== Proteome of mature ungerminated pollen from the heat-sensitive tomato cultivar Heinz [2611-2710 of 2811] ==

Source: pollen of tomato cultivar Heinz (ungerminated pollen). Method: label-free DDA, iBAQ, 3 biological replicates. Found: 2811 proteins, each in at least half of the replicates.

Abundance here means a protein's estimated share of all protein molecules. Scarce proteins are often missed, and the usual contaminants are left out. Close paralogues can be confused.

rank,id,protein name,organism,share (ppm),seen in
2611,Solyc11g019960.3.1immunoglobulinChr1:185,,,2.8,2/3
2612,Solyc04g049290.2.1TRAF-likesuperfamilypr,Solyc04g049290.2.1 TRAF-like superfamily protein (AHRD V3.3 *-* AT3G11950.5),,2.8,2/3
2613,LOC109013487,Solyc11g071700.2.1 ubiquitin carboxyl-terminal hydrolase 12 (AHRD V3.3 *** A0A2I4H4Q0_9ROSI),Juglans regia,2.8,2/3
2614,CQW23_11588,Solyc12g040810.2.1 Geranylgeranyl transferase type-2 subunit beta (AHRD V3.3 *** A0A2G2WQD8_CAPBA),Capsicum baccatum,2.8,2/3
2615,A0A2G3ATT0,Solyc10g055450.2.1 E3 ubiquitin-protein ligase UPL3 (AHRD V3.3 *** A0A2G3ATT0_CAPCH),,2.8,2/3
2616,Solyc10g080480.2.1Zincfingertranscriptio,Solyc10g080480.2.1 Zinc finger transcription factor 63,,2.8,2/3
2617,LC_TR20013_c0_g1_i1_g.66855,Solyc01g080140.3.1 UPF0613 protein PB24D3.06c (AHRD V3.3 *** A0A1J3GSX0_NOCCA),Noccaea caerulescens,2.8,2/3
2618,A0A2U1PNY5,"Solyc05g055900.3.1 Heme oxygenase-like, multi-helical, HAD-like domain protein (AHRD V3.3 *** A0A2U1PNY5_ARTAN)",Artemisia annua,2.8,2/3
2619,CQW23_23694,Solyc10g076590.3.1 Phosphoinositide phosphatase SAC8 (AHRD V3.3 *** A0A2G2VSN5_CAPBA),Capsicum baccatum,2.8,2/3
2620,A0A2G3CFW0,Solyc05g048820.3.1 Remorin (AHRD V3.3 *** A0A2G3CFW0_CAPCH),,2.7,2/3
2621,Solyc02g021650.3.1UVdamagedDNAbindingpro,Solyc02g021650.3.1 UV damaged DNA binding protein 1,,2.7,2/3
2622,Solyc07g064080.4.1amino-terminalregionof,Solyc07g064080.4.1 amino-terminal region of chorein (AHRD V3.3 *** AT3G20720.2),,2.7,2/3
2623,Solyc12g096810.2.1LET.1,Solyc12g096810.2.1 LET.1,,2.7,2/3
2624,T459_07271,Solyc09g098240.4.1 Importin beta-like SAD2 (AHRD V3.3 *** A0A1U8GC41_CAPAN),Capsicum annuum,2.7,2/3
2625,At1g15060,Solyc04g007450.4.1 Alpha/beta hydrolase family protein (AHRD V3.11 *** tr,Arabidopsis thaliana,2.7,2/3
2626,CQW23_13627,Solyc06g008700.3.1 tRNA (guanine-N(7)-)-methyltransferase non-catalytic subunit (AHRD V3.3 *** A0A2G2WH19_CAPBA),Capsicum baccatum,2.7,2/3
2627,Solyc03g053010.4.1C18orf8(AHRDV3.3***AT3,Solyc03g053010.4.1 C18orf8 (AHRD V3.3 *** AT3G12010.1),,2.7,3/3
2628,T459_27246,Solyc05g013040.3.1 ARF guanine-nucleotide exchange factor GNOM (AHRD V3.3 *** A0A1U8HBB7_CAPAN),Capsicum annuum,2.7,2/3
2629,A0A2G3C800,Solyc06g065840.3.1 Trafficking protein particle complex II-specific subunit-like protein (AHRD V3.3 *** A0A2G3C800_CAPCH),,2.7,2/3
2630,Solyc07g042550.3.1sucrosesynthase,Solyc07g042550.3.1 sucrose synthase,,2.7,2/3
2631,CTI12_AA255150,Solyc03g093510.2.1 Alpha/beta-Hydrolases superfamily protein (AHRD V3.3 *** A0A2U1NKR4_ARTAN),Artemisia annua,2.7,2/3
2632,At4g14368,Solyc03g005590.2.1 Regulator of chromosome condensation (RCC1) family protein (AHRD V3.3 *** A0A1P8B4Z7_ARATH),Arabidopsis thaliana,2.7,2/3
2633,CTI12_AA024870,Solyc01g096700.4.1 DnaJ domain-containing protein (AHRD V3.3 *-* A0A2U1QIS2_ARTAN),Artemisia annua,2.7,2/3
2634,T459_18928,Solyc07g005033.1.1 Plasma membrane ATPase (AHRD V3.3 *** A0A1U8H8S9_CAPAN),Capsicum annuum,2.7,2/3
2635,SUS4,Solyc09g098590.4.1 Sucrose synthase (AHRD V3.3 *** E0Z1D1_SOLLC),Solanum lycopersicum,2.6,2/3
2636,LOC108987182,Solyc02g062700.3.1 ATPase family AAA domain-containing protein 3-like (AHRD V3.3 *** A0A2I4E883_9ROSI),Juglans regia,2.6,2/3
2637,Solyc03g120300.3.1CASC3/BarentszeIF4AIII,Solyc03g120300.3.1 CASC3/Barentsz eIF4AIII binding protein (AHRD V3.3 *-* AT1G80000.3),,2.6,2/3
2638,LOC109008244,Solyc09g074660.3.1 spermatogenesis-associated protein 20 (AHRD V3.3 *** A0A2I4GIU1_9ROSI),Juglans regia,2.6,2/3
2639,LOC100192575,Solyc05g018130.3.1 2-oxoglutarate (2OG) and Fe(II)-dependent oxygenase superfamily protein (AHRD V3.3 *** B4FBV2_MAIZE),Zea mays,2.6,2/3
2640,LE_TR13362_c0_g1_i1_g.43141,Solyc02g085810.3.1 HEAT repeat-containing protein 5B (AHRD V3.3 *** A0A1J3HBB6_NOCCA),Noccaea caerulescens,2.6,2/3
2641,CQW23_15716,Solyc06g083830.4.1 Casein kinase I isoform epsilon (AHRD V3.3 *** A0A2G2WMU9_CAPBA),Capsicum baccatum,2.6,2/3
2642,T459_18890,Solyc07g005360.3.1 Hexosyltransferase (AHRD V3.3 *** A0A1U8FP12_CAPAN),Capsicum annuum,2.6,2/3
2643,Solyc09g074940.3.1(DB240)meloidogyne-ind,Solyc09g074940.3.1 (DB240) meloidogyne-induced giant cell protein,,2.5,3/3
2644,Solyc12g057130.3.1FAM.1,Solyc12g057130.3.1 FAM.1,,2.5,2/3
2645,PDR12,Solyc05g053600.3.1 Pleiotropic drug resistance protein (AHRD V3.3 *** C8CA13_CUCSA),Cucumis sativus,2.5,3/3
2646,Solyc09g092160.2.1beta-galactosidase2,Solyc09g092160.2.1 beta-galactosidase 2,,2.5,2/3
2647,CTI12_AA556500,Solyc04g076350.1.1 Kinase interacting (KIP1-like) family protein (AHRD V3.3 *-* A0A2U1KWG5_ARTAN),Artemisia annua,2.5,3/3
2648,CQW23_20785,Solyc01g111780.5.1 Transportin-1 (AHRD V3.11 *** tr,Capsicum baccatum,2.5,2/3
2649,MA16_Dca020076,Solyc01g099110.4.1 Xaa-Pro aminopeptidase (AHRD V3.3 *** A0A2I0XJM9_9ASPA),Dendrobium catenatum,2.5,2/3
2650,Solyc04g082400.3.11,"Solyc04g082400.3.1 1,4-alpha-glucan-branching enzyme (AHRD V3.3 *** GLGB_SOLTU)",,2.5,2/3
2651,CTI12_AA433000,Solyc04g025540.3.1 Anthranilate phosphoribosyltransferase (AHRD V3.3 *** A0A2U1M0N4_ARTAN),Artemisia annua,2.5,2/3
2652,Solyc03g005850.2.1muscleM-lineassemblypr,Solyc03g005850.2.1 muscle M-line assembly protein unc-89 (AHRD V3.3 --* XP_023909195.1),,2.4,2/3
2653,A0A2G3CJ78,Solyc05g054260.3.1 Kinesin-like protein (AHRD V3.3 *** A0A2G3CJ78_CAPCH),,2.4,2/3
2654,LOC109004412,Solyc02g031770.5.1 ATP synthase mitochondrial F1 complex assembly factor 1-like (AHRD V3.11 *** tr,Juglans regia,2.4,2/3
2655,MP_TR4990_c0_g1_i1_g.13787,Solyc02g065660.4.1 WPP domain-interacting tail-anchored protein 2 (AHRD V3.3 *** A0A1J3JZ59_NOCCA),Noccaea caerulescens,2.4,2/3
2656,Solyc08g006420.3.1nucleoporin(AHRDV3.3**,Solyc08g006420.3.1 nucleoporin (AHRD V3.3 *** AT4G31570.3),,2.4,3/3
2657,Solyc11g007840.3.1UDP-Glycosyltransferas,Solyc11g007840.3.1 UDP-Glycosyltransferase superfamily protein (AHRD V3.3 *** AT5G04480.1),,2.4,2/3
2658,T459_00943,Solyc04g049450.3.1 Protein disulfide-isomerase (AHRD V3.3 *** A0A2G3AFP1_CAPAN),Capsicum annuum,2.4,2/3
2659,Solyc06g053160.3.1ATPasefamilyAAAdomain-,Solyc06g053160.3.1 ATPase family AAA domain-containing protein.1,,2.4,2/3
2660,BVC80_1773g26,Solyc06g074770.4.1 U box domain (AHRD V3.3 *** A0A200QNU0_9MAGN),Macleaya cordata,2.4,2/3
2661,A0A2G3CY71,Solyc03g112150.1.1 Elongation factor Tu (AHRD V3.3 *** A0A2G3CY71_CAPCH),,2.4,2/3
2662,BVC80_9071g24,Solyc03g118690.4.1 Amidase (AHRD V3.3 *** A0A200PTZ2_9MAGN),Macleaya cordata,2.3,2/3
2663,A0A2G3BJ53,Solyc09g008000.3.1 ABC transporter G family member 24 (AHRD V3.3 *** A0A2G3BJ53_CAPCH),,2.3,2/3
2664,Solyc07g056220.3.1ProteinVACUOLELES.1,Solyc07g056220.3.1 Protein VACUOLELES.1,,2.3,2/3
2665,LOC109014060,Solyc02g080340.3.1 Patatin (AHRD V3.3 *** A0A2I4H6Z2_9ROSI),Juglans regia,2.3,2/3
2666,A0A2G3DBG1,Solyc08g080510.4.1 Replication factor C subunit 2 (AHRD V3.3 *** A0A2G3DBG1_CAPCH),,2.3,2/3
2667,A0A2G3AWK6,Solyc01g104880.3.1 Phosphatidylserine decarboxylase proenzyme 2 (AHRD V3.3 *** A0A2G3AWK6_CAPCH),,2.3,2/3
2668,A0A2I4FN79,Solyc11g062310.2.1 proteasome-associated protein ECM29 homolog (AHRD V3.3 *** A0A2I4FN79_9ROSI),,2.3,2/3
2669,CTI12_AA149200,Solyc02g085220.4.1 Vacuolar sorting protein 39 (AHRD V3.3 *** A0A2U1PI44_ARTAN),Artemisia annua,2.3,2/3
2670,A0A200QCB2,"Solyc08g007440.2.1 Squalene/phytoene synthase (AHRD V3.3 *** A0A200QCB2_9MAGN),Pfam:PF00494",Macleaya cordata,2.3,2/3
2671,A0A2G2XZJ1,"Solyc06g082150.4.1 6-phosphofructo-2-kinase/fructose-2, 6-bisphosphatase (AHRD V3.3 *** A0A2G2XZJ1_CAPAN)",Capsicum annuum,2.3,2/3
2672,Solyc03g098240.3.1glutamatedecarboxylase,Solyc03g098240.3.1 glutamate decarboxylase,,2.2,2/3
2673,CQW23_23419,Solyc10g008570.3.1 Pentatricopeptide repeat-containing protein (AHRD V3.3 *** A0A2G2VRV6_CAPBA),Capsicum baccatum,2.2,2/3
2674,CTI12_AA254460,Solyc08g081640.3.1 Transducin/WD40 repeat-like superfamily protein (AHRD V3.3 *** A0A2U1NKT5_ARTAN),Artemisia annua,2.2,2/3
2675,A0A2G2W9J0,"Solyc01g111240.4.1 Translocase of chloroplast, chloroplastic (AHRD V3.3 *** A0A2G2W9J0_CAPBA)",Capsicum baccatum,2.2,2/3
2676,Solyc06g060160.3.1CELLULOSESYNTHASEINTER,Solyc06g060160.3.1 CELLULOSE SYNTHASE INTERACTIVE 3 (AHRD V3.3 *-* AT1G77460.4),,2.2,2/3
2677,CQW23_25893,Solyc05g006430.3.1 Formin-like protein (AHRD V3.3 *** A0A2G2VM92_CAPBA),Capsicum baccatum,2.2,2/3
2678,A0A1J3K6T8,"Solyc02g087250.4.1 Chloroplastic group IIA intron splicing facilitator CRS1, chloroplastic (AHRD V3.3 *** A0A1J3K6T8_NOCCA)",Noccaea caerulescens,2.2,2/3
2679,CTI12_AA148900,Solyc06g051380.3.1 Transducin family protein / WD-40 repeat family protein (AHRD V3.3 *** A0A2U1PI35_ARTAN),Artemisia annua,2.2,2/3
2680,A0A2G2ZB50,Solyc06g063150.4.1 protein STRUBBELIG-RECEPTOR FAMILY 6-like (AHRD V3.11 *** tr,,2.1,2/3
2681,A0A2G3DE78,Solyc04g007280.3.1 Nuclear pore complex protein NUP98A (AHRD V3.3 *** A0A2G3DE78_CAPCH),,2.1,2/3
2682,LC_TR17453_c0_g1_i1_g.59663,Solyc06g051900.3.1 Folylpolyglutamate synthase (AHRD V3.3 *** A0A1J3EY27_NOCCA),Noccaea caerulescens,2.1,2/3
2683,Solyc07g007140.3.1MAPkinasekinasekinase4,Solyc07g007140.3.1 MAP kinase kinase kinase 44,,2.1,2/3
2684,A0A2G3BAP2,Solyc11g071910.2.1 GTPase LSG1-2 (AHRD V3.3 *** A0A2G3BAP2_CAPCH),,2.1,2/3
2685,L195_g001040,Solyc09g064590.5.1 Pre-mRNA-processing factor 39-like protein (AHRD V3.11 *** tr,Trifolium pratense,2.1,2/3
2686,Solyc06g054590.3.1transmembraneprotein(A,Solyc06g054590.3.1 transmembrane protein (AHRD V3.3 *-* AT5G09270.2),,2.1,2/3
2687,CFOL_v3_02836,Solyc04g072380.3.1 Glutaredoxin domain-containing protein/DEP domain-containing protein/DUF547 domain-containing protein (AHRD V3.3 *** A0A1Q3AUF5_CEPFO),Cephalotus follicularis,2.1,2/3
2688,A0A2I4HG12,Solyc03g007980.1.1 Site-determining protein (AHRD V3.3 *** A0A2I4HG12_9ROSI),,2.1,2/3
2689,CFOL_v3_14818,Solyc05g015920.3.1 GYF domain-containing protein (AHRD V3.3 *** A0A1Q3BTQ2_CEPFO),Cephalotus follicularis,2.1,2/3
2690,OXR3,Solyc10g083160.2.1 TLD-domain containing nucleolar protein (AHRD V3.3 *** A0A1P8BAM8_ARATH),Arabidopsis thaliana,2,2/3
2691,T459_04826,Solyc02g067980.3.1 Serine/threonine protein phosphatase 2A regulatory subunit (AHRD V3.3 *** A0A1U8FK60_CAPAN),Capsicum annuum,2,2/3
2692,DL4130C,Solyc01g058730.4.1 Transmembrane protein (AHRD V3.3 *** F4JLQ2_ARATH),Arabidopsis thaliana,2,2/3
2693,BAM1,Solyc09g091030.3.1 Beta-amylase (AHRD V3.3 *** Q1L5W8_NICLS),Nicotiana langsdorffii,2,2/3
2694,L195_g012426,Solyc06g065710.3.1 Sister chromatid cohesion PDS5-like protein (AHRD V3.3 *-* A0A2K3PKD0_TRIPR),Trifolium pratense,2,2/3
2695,CQW23_15326,Solyc06g069280.4.1 Protein LSM14-like protein A (AHRD V3.3 *** A0A2G2WLR1_CAPBA),Capsicum baccatum,1.9,2/3
2696,LOC108986572,Solyc03g111570.4.1 callose synthase 10 (AHRD V3.3 *** A0A2I4E5T8_9ROSI),Juglans regia,1.9,2/3
2697,CQW23_28900,Solyc12g089340.2.1 Vacuolar protein sorting-associated protein 35 (AHRD V3.3 *** A0A2G2VHW8_CAPBA),Capsicum baccatum,1.9,2/3
2698,Solyc01g005030.4.1MAPkinasekinasekinase1,Solyc01g005030.4.1 MAP kinase kinase kinase 1,,1.9,2/3
2699,Solyc01g091910.4.1phospholipasePLDb2,Solyc01g091910.4.1 phospholipase PLDb2,,1.9,2/3
2700,K4D5U7,Solyc11g011420.3.1 Peptidylprolyl isomerase (AHRD V3.3 *** K4D5U7_SOLLC),,1.9,2/3
2701,Solyc08g074280.4.1Beta-lactamasedomain-c,Solyc08g074280.4.1 Beta-lactamase domain-containing protein/AB.1,,1.9,2/3
2702,CNGC6,Solyc03g116850.3.1 Cyclic nucleotide-gated channel 6 (AHRD V3.3 *** A0A1P8AYC4_ARATH),Arabidopsis thaliana,1.9,2/3
2703,A0A2G3B3H7,Solyc12g049590.2.1 1-phosphatidylinositol-3-phosphate 5-kinase FAB1B (AHRD V3.3 *** A0A2G3B3H7_CAPCH),,1.8,2/3
2704,T459_11201,Solyc03g006140.3.1 Neutral ceramidase (AHRD V3.3 *** A0A2G2ZL79_CAPAN),Capsicum annuum,1.8,2/3
2705,Solyc07g054420.2.1folicacidbinding/trans,Solyc07g054420.2.1 folic acid binding / transferase (AHRD V3.3 *** AT2G20830.4),,1.8,2/3
2706,Solyc09g014780.3.1Regulatory-associatedp,Solyc09g014780.3.1 Regulatory-associated protein of TOR.1,,1.8,2/3
2707,Solyc01g095020.3.1chorismatesynthase(AHR,Solyc01g095020.3.1 chorismate synthase (AHRD V3.3 *** AT4G01290.2),,1.8,2/3
2708,A0A2G3D8Z1,Solyc02g089260.4.1 Auxin transport protein BIG (AHRD V3.3 *** A0A2G3D8Z1_CAPCH),,1.7,2/3
2709,CTI12_AA206980,Solyc02g079880.3.1 Eukaryotic translation initiation factor-related protein (AHRD V3.3 *** A0A2U1P0K8_ARTAN),Artemisia annua,1.7,2/3
2710,Solyc02g085420.4.1.1,Solyc02g085420.4.1 .1,,1.7,2/3